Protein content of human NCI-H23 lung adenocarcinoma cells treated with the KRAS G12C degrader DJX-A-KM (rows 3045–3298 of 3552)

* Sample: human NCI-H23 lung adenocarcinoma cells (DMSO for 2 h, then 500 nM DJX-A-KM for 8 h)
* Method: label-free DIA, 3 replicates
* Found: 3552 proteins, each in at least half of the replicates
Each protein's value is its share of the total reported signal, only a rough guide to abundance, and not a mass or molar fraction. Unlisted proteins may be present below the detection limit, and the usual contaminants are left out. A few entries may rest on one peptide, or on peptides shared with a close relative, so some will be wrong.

rank,gene_name,protein,share (ppm),found_in
3045,RGS10,Regulator of G-protein signaling 10,15,3/3
3046,NUDT9,"ADP-ribose pyrophosphatase, mitochondrial",15,3/3
3047,METTL13,eEF1A lysine and N-terminal methyltransferase,15,3/3
3048,MMTAG2,Multiple myeloma tumor-associated protein 2,15,3/3
3049,L2HGDH,"L-2-hydroxyglutarate dehydrogenase, mitochondrial",15,3/3
3050,TJAP1,Tight junction-associated protein 1,15,3/3
3051,NT5C2,Cytosolic purine 5'-nucleotidase,15,3/3
3052,PC,"Pyruvate carboxylase, mitochondrial",15,3/3
3053,TRABD,TraB domain-containing protein,15,2/3
3054,RAB12,Ras-related protein Rab-12,14,3/3
3055,FHOD1,FH1/FH2 domain-containing protein 1,14,3/3
3056,ADPGK,ADP-dependent glucokinase,14,3/3
3057,NAA35,"N-alpha-acetyltransferase 35, NatC auxiliary subunit",14,3/3
3058,AGAP3/AGAP1,"Arf-GAP with GTPase, ANK repeat and PH domain-containing protein 3",14,3/3
3059,PPIL3,Peptidyl-prolyl cis-trans isomerase-like 3,14,3/3
3060,HAUS4,HAUS augmin-like complex subunit 4,14,3/3
3061,GNAI1,Guanine nucleotide-binding protein G(i) subunit alpha-1,14,2/3
3062,CDK5RAP3,CDK5 regulatory subunit-associated protein 3,14,3/3
3063,RPS19BP1,Active regulator of SIRT1,14,3/3
3064,LTN1,E3 ubiquitin-protein ligase listerin,14,3/3
3065,NAPRT,Nicotinate phosphoribosyltransferase,14,3/3
3066,CCDC25,Coiled-coil domain-containing protein 25,14,3/3
3067,GTF3C3,General transcription factor 3C polypeptide 3,14,3/3
3068,RRM2B,Ribonucleoside-diphosphate reductase subunit M2 B,14,3/3
3069,TRIR,Telomerase RNA component interacting RNase,14,3/3
3070,HLTF,Helicase-like transcription factor,14,3/3
3071,GPATCH11,G patch domain-containing protein 11,14,3/3
3072,TAF5,Transcription initiation factor TFIID subunit 5,14,3/3
3073,SNF8,Vacuolar-sorting protein SNF8,14,3/3
3074,NDUFS6,"NADH dehydrogenase [ubiquinone] iron-sulfur protein 6, mitochondrial",14,2/3
3075,RPUSD2,Pseudouridylate synthase RPUSD2,14,3/3
3076,RPP30,Ribonuclease P protein subunit p30,14,3/3
3077,CISD1,CDGSH iron-sulfur domain-containing protein 1,14,3/3
3078,PDCL3,Phosducin-like protein 3,14,3/3
3079,EARS2,"Nondiscriminating glutamyl-tRNA synthetase EARS2, mitochondrial",14,3/3
3080,SNAP29,Synaptosomal-associated protein 29,14,3/3
3081,CEP170,Centrosomal protein of 170 kDa,14,3/3
3082,RSF1,Remodeling and spacing factor 1,14,3/3
3083,DNAJB11,DnaJ homolog subfamily B member 11,14,3/3
3084,TAOK1,Serine/threonine-protein kinase TAO1,14,3/3
3085,ATP6V1H,V-type proton ATPase subunit H,14,3/3
3086,TSEN15,tRNA-splicing endonuclease subunit Sen15,14,3/3
3087,MRPL28,Large ribosomal subunit protein bL28m,14,2/3
3088,RBM42,RNA-binding protein 42,14,3/3
3089,ACTN2,Alpha-actinin-2,14,2/3
3090,SPRYD7,SPRY domain-containing protein 7,14,3/3
3091,RFX1,MHC class II regulatory factor RFX1,14,3/3
3092,GOSR1,Golgi SNAP receptor complex member 1,14,3/3
3093,ESPL1,Separin,14,3/3
3094,PPP2R5E,Serine/threonine-protein phosphatase 2A 56 kDa regulatory subunit epsilon isoform,14,3/3
3095,CDKAL1,Threonylcarbamoyladenosine tRNA methylthiotransferase,14,3/3
3096,RLIG1,RNA ligase 1,14,3/3
3097,ESF1,ESF1 homolog,14,3/3
3098,MLH1,DNA mismatch repair protein Mlh1,14,3/3
3099,ACAD8,"Isobutyryl-CoA dehydrogenase, mitochondrial",14,3/3
3100,PIP5K1A/PIP5K1C/PIP5K1B,Phosphatidylinositol 4-phosphate 5-kinase type-1 alpha,13,3/3
3101,UBE2Q1,Ubiquitin-conjugating enzyme E2 Q1,13,3/3
3102,NR2C2AP,Nuclear receptor 2C2-associated protein,13,3/3
3103,TSEN34,tRNA-splicing endonuclease subunit Sen34,13,3/3
3104,NECTIN2,Nectin-2,13,3/3
3105,SCAF1,"Splicing factor, arginine/serine-rich 19",13,3/3
3106,CDC42SE1,CDC42 small effector protein 1,13,3/3
3107,RPP38,Ribonuclease P protein subunit p38,13,3/3
3108,ATP4A,Potassium-transporting ATPase alpha chain 1,13,3/3
3109,RMDN3,Regulator of microtubule dynamics protein 3,13,3/3
3110,MBD3,Methyl-CpG-binding domain protein 3,13,3/3
3111,EEFSEC,Selenocysteine-specific elongation factor,13,3/3
3112,SERPINB8,Serpin B8,13,3/3
3113,FAM114A1,Protein NOXP20,13,3/3
3114,DPM3,Dolichol-phosphate mannosyltransferase subunit 3,13,3/3
3115,CENPF,Centromere protein F,13,3/3
3116,GTF2E2,Transcription initiation factor IIE subunit beta,13,3/3
3117,TBC1D23,TBC1 domain family member 23,13,3/3
3118,RNF213,E3 ubiquitin-protein ligase RNF213,13,3/3
3119,GPN3,GPN-loop GTPase 3,13,3/3
3120,HECTD3,E3 ubiquitin-protein ligase HECTD3,13,3/3
3121,SNIP1,Smad nuclear-interacting protein 1,13,3/3
3122,PTRH1,Peptidyl-tRNA hydrolase,13,3/3
3123,NT5C3A,Cytosolic 5'-nucleotidase 3A,13,3/3
3124,COA4,"Cytochrome c oxidase assembly factor 4 homolog, mitochondrial",13,3/3
3125,HCN2/HCN1,Potassium/sodium hyperpolarization-activated cyclic nucleotide-gated channel 2,13,3/3
3126,CNOT9,CCR4-NOT transcription complex subunit 9,13,3/3
3127,SMG8,Nonsense-mediated mRNA decay factor SMG8,13,3/3
3128,GLA,Alpha-galactosidase A,13,3/3
3129,DPH2,2-(3-amino-3-carboxypropyl)histidine synthase subunit 2,13,3/3
3130,DDRGK1,DDRGK domain-containing protein 1,13,3/3
3131,SYNM,Synemin,13,3/3
3132,MED1,Mediator of RNA polymerase II transcription subunit 1,13,3/3
3133,SLC25A1,"Tricarboxylate transport protein, mitochondrial",13,3/3
3134,TRNT1,"CCA tRNA nucleotidyltransferase 1, mitochondrial",13,3/3
3135,MYO18B,Unconventional myosin-XVIIIb,13,3/3
3136,ZC3H13,Zinc finger CCCH domain-containing protein 13,13,3/3
3137,POLE3,DNA polymerase epsilon subunit 3,13,3/3
3138,EXOC4,Exocyst complex component 4,13,3/3
3139,CPT2,"Carnitine O-palmitoyltransferase 2, mitochondrial",13,3/3
3140,DERPC,Decreased expression in renal and prostate cancer protein,13,3/3
3141,CDCA2,Cell division cycle-associated protein 2,13,3/3
3142,TPMT,Thiopurine S-methyltransferase,13,3/3
3143,MYH10,Myosin-10,12,3/3
3144,USP19,Ubiquitin carboxyl-terminal hydrolase 19,12,3/3
3145,ABCB7,"Iron-sulfur clusters transporter ABCB7, mitochondrial",12,2/3
3146,WRAP53,Telomerase Cajal body protein 1,12,3/3
3147,RAD18,E3 ubiquitin-protein ligase RAD18,12,3/3
3148,CDK5RAP1,Mitochondrial tRNA methylthiotransferase CDK5RAP1,12,3/3
3149,ZNF598,E3 ubiquitin-protein ligase ZNF598,12,3/3
3150,PML,Protein PML,12,3/3
3151,MME,Neprilysin,12,3/3
3152,IQGAP3,Ras GTPase-activating-like protein IQGAP3,12,3/3
3153,PNPO,Pyridoxine-5'-phosphate oxidase,12,3/3
3154,TCEAL4,Transcription elongation factor A protein-like 4,12,3/3
3155,GOSR2,Golgi SNAP receptor complex member 2,12,3/3
3156,DMAC2,Distal membrane-arm assembly complex protein 2,12,3/3
3157,GSPT2,Eukaryotic peptide chain release factor GTP-binding subunit ERF3B,12,3/3
3158,MACROD1,ADP-ribose glycohydrolase MACROD1,12,2/3
3159,ISCA2,"Iron-sulfur cluster assembly 2 homolog, mitochondrial",12,3/3
3160,SPRY4,Protein sprouty homolog 4,12,3/3
3161,MED17,Mediator of RNA polymerase II transcription subunit 17,12,3/3
3162,MRTFA/MRTFB,Myocardin-related transcription factor A,12,3/3
3163,Q6ZSR9,Uncharacterized protein FLJ45252,12,3/3
3164,GLG1,Golgi apparatus protein 1,12,3/3
3165,XRCC1,DNA repair protein XRCC1,12,3/3
3166,OPLAH,5-oxoprolinase,12,2/3
3167,FKBP15,FK506-binding protein 15,12,3/3
3168,GGH,Gamma-glutamyl hydrolase,12,3/3
3169,VRK2,Serine/threonine-protein kinase VRK2,12,3/3
3170,ARFIP1,Arfaptin-1,12,3/3
3171,RAB9B/RAB9A,Ras-related protein Rab-9B,12,3/3
3172,ASH2L,Set1/Ash2 histone methyltransferase complex subunit ASH2,12,2/3
3173,PAK4,Serine/threonine-protein kinase PAK 4,12,3/3
3174,P4HA1,Prolyl 4-hydroxylase subunit alpha-1,12,3/3
3175,GBE1,"1,4-alpha-glucan-branching enzyme",12,3/3
3176,COA7,Cytochrome c oxidase assembly factor 7,12,3/3
3177,HOOK3,Protein Hook homolog 3,12,3/3
3178,GAK,Cyclin-G-associated kinase,12,3/3
3179,KLC2,Kinesin light chain 2,12,3/3
3180,WIPF2,WAS/WASL-interacting protein family member 2,12,3/3
3181,GTF2A1,Transcription initiation factor IIA subunit 1,12,3/3
3182,PCLAF,PCNA-associated factor,12,3/3
3183,FOXJ2,Forkhead box protein J2,12,2/3
3184,PPP1R13L,RelA-associated inhibitor,12,3/3
3185,MCAT,"Malonyl-CoA-acyl carrier protein transacylase, mitochondrial",12,3/3
3186,CLASP1,CLIP-associating protein 1,12,3/3
3187,ZNF148,Zinc finger protein 148,12,3/3
3188,EXOC5,Exocyst complex component 5,12,3/3
3189,DERA,Deoxyribose-phosphate aldolase,12,3/3
3190,CDC42EP1,Cdc42 effector protein 1,12,3/3
3191,EIPR1,EARP and GARP complex-interacting protein 1,12,3/3
3192,CDYL,Chromodomain Y-like protein,12,3/3
3193,LGMN,Legumain,12,3/3
3194,VPS16,Vacuolar protein sorting-associated protein 16 homolog,12,3/3
3195,TFB1M,"Dimethyladenosine transferase 1, mitochondrial",12,3/3
3196,DDX51,ATP-dependent RNA helicase DDX51,12,3/3
3197,MTOR,Serine/threonine-protein kinase mTOR,11,3/3
3198,ZC3H7A,Zinc finger CCCH domain-containing protein 7A,11,2/3
3199,ORC6,Origin recognition complex subunit 6,11,3/3
3200,TUBGCP3,Gamma-tubulin complex component 3,11,3/3
3201,TBK1,Serine/threonine-protein kinase TBK1,11,3/3
3202,TMEM165,Putative divalent cation/proton antiporter TMEM165,11,3/3
3203,GMNN,Geminin,11,3/3
3204,ZNF687,Zinc finger protein 687,11,3/3
3205,ARMC8,Armadillo repeat-containing protein 8,11,2/3
3206,TXLNG,Gamma-taxilin,11,3/3
3207,GOLGB1,Golgin subfamily B member 1,11,3/3
3208,APOOL,MICOS complex subunit MIC27,11,3/3
3209,YBX2,Y-box-binding protein 2,11,3/3
3210,GPN1,GPN-loop GTPase 1,11,3/3
3211,INTS5,Integrator complex subunit 5,11,3/3
3212,EIF4G3,Eukaryotic translation initiation factor 4 gamma 3,11,3/3
3213,HSBP1,Heat shock factor-binding protein 1,11,2/3
3214,BUB1B,Mitotic checkpoint serine/threonine-protein kinase BUB1 beta,11,3/3
3215,VRK1,Serine/threonine-protein kinase VRK1,11,3/3
3216,MED8,Mediator of RNA polymerase II transcription subunit 8,11,3/3
3217,KCTD5,BTB/POZ domain-containing protein KCTD5,11,3/3
3218,SEC62,Translocation protein SEC62,11,3/3
3219,ATP13A1,Endoplasmic reticulum transmembrane helix translocase,11,3/3
3220,CTDSPL2,CTD small phosphatase-like protein 2,11,2/3
3221,TOE1,Target of EGR1 protein 1,11,3/3
3222,DCTD,Deoxycytidylate deaminase,11,3/3
3223,NDUFB8,"NADH dehydrogenase [ubiquinone] 1 beta subcomplex subunit 8, mitochondrial",11,3/3
3224,DHX33,ATP-dependent RNA helicase DHX33,11,3/3
3225,TAF9/TAF9B,Transcription initiation factor TFIID subunit 9,11,2/3
3226,MIS18A,Protein Mis18-alpha,11,3/3
3227,DSP,Desmoplakin,11,3/3
3228,CTU1,Cytoplasmic tRNA 2-thiolation protein 1,11,3/3
3229,MYO1B,Unconventional myosin-Ib,11,3/3
3230,MTRR,Methionine synthase reductase,11,3/3
3231,ELL,RNA polymerase II elongation factor ELL,11,2/3
3232,MED16,Mediator of RNA polymerase II transcription subunit 16,11,3/3
3233,BCKDHA,"2-oxoisovalerate dehydrogenase subunit alpha, mitochondrial",11,3/3
3234,EPS15,Epidermal growth factor receptor substrate 15,11,2/3
3235,PSEN1,Presenilin-1,11,3/3
3236,NUDT8,Mitochondrial coenzyme A diphosphatase NUDT8,11,3/3
3237,CRYZL1,Quinone oxidoreductase-like protein 1,11,3/3
3238,REPS1,RalBP1-associated Eps domain-containing protein 1,11,3/3
3239,WDFY1,WD repeat and FYVE domain-containing protein 1,11,3/3
3240,PIK3C3,Phosphatidylinositol 3-kinase catalytic subunit type 3,11,3/3
3241,GOLT1B,Vesicle transport protein GOT1B,11,3/3
3242,HDHD2,Haloacid dehalogenase-like hydrolase domain-containing protein 2,11,3/3
3243,LARP7,La-related protein 7,10,3/3
3244,FAHD1,"Oxaloacetate tautomerase FAHD1, mitochondrial",10,3/3
3245,PIGK,GPI-anchor transamidase,10,2/3
3246,H1-2,Histone H1.2,10,3/3
3247,FYTTD1,UAP56-interacting factor,10,3/3
3248,MTERF4,"Transcription termination factor 4, mitochondrial",10,3/3
3249,SCARB2,Lysosome membrane protein 2,10,3/3
3250,RPP25,Ribonuclease P protein subunit p25,10,3/3
3251,ARID3A,AT-rich interactive domain-containing protein 3A,10,3/3
3252,GGCX,Vitamin K-dependent gamma-carboxylase,10,3/3
3253,RNF2,E3 ubiquitin-protein ligase RING2,10,3/3
3254,CWC22,Pre-mRNA-splicing factor CWC22 homolog,10,3/3
3255,FAF1,FAS-associated factor 1,10,2/3
3256,EXOC7,Exocyst complex component 7,10,3/3
3257,ADAM9,Disintegrin and metalloproteinase domain-containing protein 9,10,3/3
3258,CBX8,Chromobox protein homolog 8,10,3/3
3259,TRMT61B,"tRNA (adenine(58)-N(1))-methyltransferase, mitochondrial",10,3/3
3260,DCP1B,mRNA-decapping enzyme 1B,10,3/3
3261,APOBEC3C,DNA dC->dU-editing enzyme APOBEC-3C,10,2/3
3262,MEPCE,7SK snRNA methylphosphate capping enzyme,10,3/3
3263,DCK,Deoxycytidine kinase,10,3/3
3264,GOLGA3,Golgin subfamily A member 3,10,2/3
3265,NCAPH2,Condensin-2 complex subunit H2,10,3/3
3266,CNTNAP4,Contactin-associated protein-like 4,10,3/3
3267,NOL3,Nucleolar protein 3,10,3/3
3268,CHCHD5,Coiled-coil-helix-coiled-coil-helix domain-containing protein 5,10,3/3
3269,SLC35A4,SLC35A4 upstream open reading frame protein,10,3/3
3270,CFAP36,Cilia- and flagella-associated protein 36,10,3/3
3271,USP27X/USP22,Ubiquitin carboxyl-terminal hydrolase 27,9.9,3/3
3272,NUB1,NEDD8 ultimate buster 1,9.9,3/3
3273,EHMT1,Histone-lysine N-methyltransferase EHMT1,9.9,3/3
3274,TIMM8B,Mitochondrial import inner membrane translocase subunit Tim8 B,9.9,3/3
3275,PROCR,Endothelial protein C receptor,9.9,3/3
3276,WASHC4,WASH complex subunit 4,9.8,3/3
3277,PACSIN3,Protein kinase C and casein kinase substrate in neurons protein 3,9.8,3/3
3278,FXN,"Frataxin, mitochondrial",9.8,3/3
3279,PRAMEF18/PRAMEF22/PRAMEF19,PRAME family member 18,9.8,3/3
3280,MINPP1,Multiple inositol polyphosphate phosphatase 1,9.8,3/3
3281,SGPL1,Sphingosine-1-phosphate lyase 1,9.7,3/3
3282,VPS28,Vacuolar protein sorting-associated protein 28 homolog,9.7,3/3
3283,SLC4A7,Sodium bicarbonate cotransporter 3,9.7,3/3
3284,UTP23,rRNA-processing protein UTP23 homolog,9.7,3/3
3285,RANBP9,Ran-binding protein 9,9.7,3/3
3286,EHMT2,Histone-lysine N-methyltransferase EHMT2,9.7,3/3
3287,NDUFA7,NADH dehydrogenase [ubiquinone] 1 alpha subcomplex subunit 7,9.7,3/3
3288,SMARCAD1,SWI/SNF-related matrix-associated actin-dependent regulator of chromatin subfamily A containing DEAD/H box 1,9.7,3/3
3289,OCRL,Inositol polyphosphate 5-phosphatase OCRL,9.7,2/3
3290,MOCS3,Adenylyltransferase and sulfurtransferase MOCS3,9.7,3/3
3291,PARD6B/PARD6G/PARD6A,Partitioning defective 6 homolog beta,9.6,2/3
3292,PLK1,Serine/threonine-protein kinase PLK1,9.6,2/3
3293,NAA40,N-alpha-acetyltransferase 40,9.6,3/3
3294,CIT,Citron Rho-interacting kinase,9.6,3/3
3295,PCM1,Pericentriolar material 1 protein,9.6,3/3
3296,PPP4C,Serine/threonine-protein phosphatase 4 catalytic subunit,9.6,2/3
3297,NME3,Nucleoside diphosphate kinase 3,9.5,3/3
3298,TRMT1L,tRNA (guanine(27)-N(2))-dimethyltransferase,9.5,3/3